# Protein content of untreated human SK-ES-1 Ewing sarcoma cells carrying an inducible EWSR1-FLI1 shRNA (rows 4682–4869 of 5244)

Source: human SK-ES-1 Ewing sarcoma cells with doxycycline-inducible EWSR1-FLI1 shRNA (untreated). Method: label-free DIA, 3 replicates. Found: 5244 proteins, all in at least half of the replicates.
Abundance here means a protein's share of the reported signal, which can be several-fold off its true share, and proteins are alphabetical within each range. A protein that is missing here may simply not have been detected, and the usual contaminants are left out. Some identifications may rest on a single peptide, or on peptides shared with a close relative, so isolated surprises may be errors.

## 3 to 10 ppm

| Gene name | Protein |
| --- | --- |
| ABCB8 | Mitochondrial potassium channel ATP-binding subunit |
| ABL1 | Tyrosine-protein kinase ABL1 |
| ACSS2 | Acetyl-coenzyme A synthetase, cytoplasmic |
| AGPAT3 | 1-acyl-sn-glycerol-3-phosphate acyltransferase gamma |
| AMFR | E3 ubiquitin-protein ligase AMFR |
| ANGEL2 | Protein angel homolog 2 |
| ARHGEF6 | Rho guanine nucleotide exchange factor 6 |
| ARK2N | Protein ARK2N |
| ASB6 | Ankyrin repeat and SOCS box protein 6 |
| ASRGL1 | Isoaspartyl peptidase/L-asparaginase |
| AURKA | Aurora kinase A |
| BNIP2 | BCL2/adenovirus E1B 19 kDa protein-interacting protein 2 |
| BRD8 | Bromodomain-containing protein 8 |
| C19orf53 | Leydig cell tumor 10 kDa protein homolog |
| CCDC158 | Coiled-coil domain-containing protein 158 |
| CD101 | Immunoglobulin superfamily member 2 |
| CDC42EP4 | Cdc42 effector protein 4 |
| CENPB | Major centromere autoantigen B |
| CHSY1 | Chondroitin sulfate synthase 1 |
| CLN6 | Ceroid-lipofuscinosis neuronal protein 6 |
| COMMD7 | COMM domain-containing protein 7 |
| CXXC1 | CXXC-type zinc finger protein 1 |
| DIPK2A | Divergent protein kinase domain 2A |
| DNASE2 | Deoxyribonuclease-2-alpha |
| DPCD | Protein DPCD |
| ENGASE | Cytosolic endo-beta-N-acetylglucosaminidase |
| FAM8A1 | Protein FAM8A1 |
| FBLN1 | Fibulin-1 |
| FBRSL1 | Fibrosin-1-like protein |
| FBXW11 | F-box/WD repeat-containing protein 11 |
| FHL5 | Four and a half LIM domains protein 5 |
| GLB1L2 | Beta-galactosidase-1-like protein 2 |
| GNA14 | Guanine nucleotide-binding protein subunit alpha-14 |
| GNB4 | Guanine nucleotide-binding protein subunit beta-4 |
| GOLGA7 | Golgin subfamily A member 7 |
| GPC6 | Glypican-6 |
| GTF2A2 | Transcription initiation factor IIA subunit 2 |
| HGF | Hepatocyte growth factor |
| HIRIP3 | HIRA-interacting protein 3 |
| HMGXB4 | HMG domain-containing protein 4 |
| HS1BP3 | HCLS1-binding protein 3 |
| IGFBP2 | Insulin-like growth factor-binding protein 2 |
| IL16 | Pro-interleukin-16 |
| INO80 | Chromatin-remodeling ATPase INO80 |
| KIN | DNA/RNA-binding protein KIN17 |
| KRAS | GTPase KRas |
| LGMN | Legumain |
| LIPA | Lysosomal acid lipase/cholesteryl ester hydrolase |
| MAEA | E3 ubiquitin-protein transferase MAEA |
| MAP4K5 | Mitogen-activated protein kinase kinase kinase kinase 5 |
| MAPKAPK2 | MAP kinase-activated protein kinase 2 |
| MED15 | Mediator of RNA polymerase II transcription subunit 15 |
| MICOS10 | MICOS complex subunit MIC10 |
| MLST8 | Target of rapamycin complex subunit LST8 |
| MOB2 | MOB kinase activator 2 |
| MPHOSPH8 | M-phase phosphoprotein 8 |
| MPLKIP | M-phase-specific PLK1-interacting protein |
| MRPL33 | Large ribosomal subunit protein bL33m |
| MRS2 | Magnesium transporter MRS2 homolog, mitochondrial |
| MTX3 | Metaxin-3 |
| NEPRO | Nucleolus and neural progenitor protein |
| NFKB2 | Nuclear factor NF-kappa-B p100 subunit |
| NFXL1 | NF-X1-type zinc finger protein NFXL1 |
| NPAS2 | Neuronal PAS domain-containing protein 2 |
| PIK3C2B | Phosphatidylinositol 4-phosphate 3-kinase C2 domain-containing subunit beta |
| PJA2 | E3 ubiquitin-protein ligase Praja-2 |
| PLTP | Phospholipid transfer protein |
| PLXDC1 | Plexin domain-containing protein 1 |
| PML | Protein PML |
| PRKAB1 | 5'-AMP-activated protein kinase subunit beta-1 |
| PSD4 | PH and SEC7 domain-containing protein 4 |
| PTPN7 | Tyrosine-protein phosphatase non-receptor type 7 |
| PTPRG | Receptor-type tyrosine-protein phosphatase gamma |
| RAB3B | Ras-related protein Rab-3B |
| RANBP10 | Ran-binding protein 10 |
| RBFOX2 | RNA binding protein fox-1 homolog 2 |
| RMND5A | E3 ubiquitin-protein transferase RMND5A |
| RPAP1 | RNA polymerase II-associated protein 1 |
| RTL8C | Retrotransposon Gag-like protein 8C |
| RTN4IP1 | NAD(P)H oxidoreductase RTN4IP1, mitochondrial |
| SCRN3 | Secernin-3 |
| SCUBE3 | Signal peptide, CUB and EGF-like domain-containing protein 3 |
| SFXN4 | Sideroflexin-4 |
| SLAIN2 | SLAIN motif-containing protein 2 |
| SLC25A19 | Mitochondrial thiamine pyrophosphate carrier |
| SLC39A14 | Metal cation symporter ZIP14 |
| SLC7A6 | Y+L amino acid transporter 2 |
| SMAD1 | Mothers against decapentaplegic homolog 1 |
| SMAD2 | Mothers against decapentaplegic homolog 2 |
| SMG6 | Telomerase-binding protein EST1A |
| SMIM20 | Small integral membrane protein 20 |
| SYT15 | Synaptotagmin-15 |
| TCP11L1 | T-complex protein 11-like protein 1 |
| TERF2IP | Telomeric repeat-binding factor 2-interacting protein 1 |
| THADA | tRNA (32-2'-O)-methyltransferase regulator THADA |
| TNFAIP8 | Tumor necrosis factor alpha-induced protein 8 |
| TRIM71 | E3 ubiquitin-protein ligase TRIM71 |
| TRUB1 | Pseudouridylate synthase TRUB1 |
| TSSC4 | U5 small nuclear ribonucleoprotein TSSC4 |
| UBR2 | E3 ubiquitin-protein ligase UBR2 |
| UQCC3 | Ubiquinol-cytochrome-c reductase complex assembly factor 3 |
| UQCRH | Cytochrome b-c1 complex subunit 6, mitochondrial |
| VPS26C | Vacuolar protein sorting-associated protein 26C |
| VPS41 | Vacuolar protein sorting-associated protein 41 homolog |
| WASHC2A | WASH complex subunit 2A |
| WDR13 | WD repeat-containing protein 13 |
| WRN | Bifunctional 3'-5' exonuclease/ATP-dependent helicase WRN |
| XPA | DNA repair protein complementing XP-A cells |
| YEATS2 | YEATS domain-containing protein 2 |
| YIPF6 | Protein YIPF6 |
| ZFPL1 | Zinc finger protein-like 1 |
| ZNF830 | Zinc finger protein 830 |

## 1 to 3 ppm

| Gene | Description |
| --- | --- |
| ACOT11 | Acyl-coenzyme A thioesterase 11 |
| ADAP2 | Arf-GAP with dual PH domain-containing protein 2 |
| ADPRH | ADP-ribosylhydrolase ARH1 |
| ALKBH4 | Alpha-ketoglutarate-dependent dioxygenase alkB homolog 4 |
| ARHGEF11 | Rho guanine nucleotide exchange factor 11 |
| ATE1 | Arginyl-tRNA--protein transferase 1 |
| ATG4C | Cysteine protease ATG4C |
| B3GLCT | Beta-1,3-glucosyltransferase |
| BCL7A | B-cell CLL/lymphoma 7 protein family member A |
| BORCS6 | BLOC-1-related complex subunit 6 |
| CASTOR2 | Cytosolic arginine sensor for mTORC1 subunit 2 |
| CBX2 | Chromobox protein homolog 2 |
| CCNDBP1 | Cyclin-D1-binding protein 1 |
| CDK3 | Cyclin-dependent kinase 3 |
| CEBPB | CCAAT/enhancer-binding protein beta |
| CENPH | Centromere protein H |
| CLMN | Calmin |
| CNRIP1 | CB1 cannabinoid receptor-interacting protein 1 |
| COMMD1 | COMM domain-containing protein 1 |
| COX20 | Cytochrome c oxidase assembly protein COX20, mitochondrial |
| CRABP2 | Cellular retinoic acid-binding protein 2 |
| CREBBP | CREB-binding protein |
| CRELD2 | Protein disulfide isomerase CRELD2 |
| DAB1 | Disabled homolog 1 |
| DPH1 | 2-(3-amino-3-carboxypropyl)histidine synthase subunit 1 |
| ELP6 | Elongator complex protein 6 |
| ESRP2 | Epithelial splicing regulatory protein 2 |
| FAS | Tumor necrosis factor receptor superfamily member 6 |
| FHOD1 | FH1/FH2 domain-containing protein 1 |
| FMC1 | Protein FMC1 homolog |
| GBP1 | Guanylate-binding protein 1 |
| GEMIN8 | Gem-associated protein 8 |
| GLMP | Glycosylated lysosomal membrane protein |
| GNAS | Guanine nucleotide-binding protein G(s) subunit alpha isoforms XLas |
| GSTA3 | Glutathione S-transferase A3 |
| GTF2H4 | General transcription factor IIH subunit 4 |
| GTF2IRD1 | General transcription factor II-I repeat domain-containing protein 1 |
| HUS1 | Checkpoint protein HUS1 |
| IFRD2 | Interferon-related developmental regulator 2 |
| IRAK1 | Interleukin-1 receptor-associated kinase 1 |
| ITM2A | Integral membrane protein 2A |
| KCTD10 | BTB/POZ domain-containing adapter for CUL3-mediated RhoA degradation protein 3 |
| KDM4A | Lysine-specific demethylase 4A |
| LRRC8D | Volume-regulated anion channel subunit LRRC8D |
| MAP2K7 | Dual specificity mitogen-activated protein kinase kinase 7 |
| MED12 | Mediator of RNA polymerase II transcription subunit 12 |
| MED8 | Mediator of RNA polymerase II transcription subunit 8 |
| MRPL57 | Large ribosomal subunit protein mL63 |
| MT-ND6 | NADH-ubiquinone oxidoreductase chain 6 |
| MX2 | Interferon-induced GTP-binding protein Mx2 |
| NUCB2 | Nucleobindin-2 |
| PPP3CB | Serine/threonine-protein phosphatase 2B catalytic subunit beta isoform |
| Q6ZSR9 | Uncharacterized protein FLJ45252 |
| RAB3IL1 | Guanine nucleotide exchange factor for Rab-3A |
| RAC2 | Ras-related C3 botulinum toxin substrate 2 |
| RAD17 | Cell cycle checkpoint protein RAD17 |
| RBMS1 | RNA-binding motif, single-stranded-interacting protein 1 |
| RLF | Zinc finger protein Rlf |
| RRAGA | Ras-related GTP-binding protein A |
| RRAGB | Ras-related GTP-binding protein B |
| RRAS2 | Ras-related protein R-Ras2 |
| SHANK2 | SH3 and multiple ankyrin repeat domains protein 2 |
| SLC38A1 | Sodium-coupled neutral amino acid symporter 1 |
| SLMAP | Sarcolemmal membrane-associated protein |
| SMC6 | Structural maintenance of chromosomes protein 6 |
| SRGAP1 | SLIT-ROBO Rho GTPase-activating protein 1 |
| STEEP1 | STING ER exit protein |
| STON1 | Stonin-1 |
| THAP12 | 52 kDa repressor of the inhibitor of the protein kinase |
| THSD4 | Thrombospondin type-1 domain-containing protein 4 |
| TIPIN | TIMELESS-interacting protein |
| TLE5 | TLE family member 5 |
| VMA12 | Vacuolar ATPase assembly protein VMA12 |
| WDR35 | WD repeat-containing protein 35 |
| WFS1 | Wolframin |
| ZMAT2 | Zinc finger matrin-type protein 2 |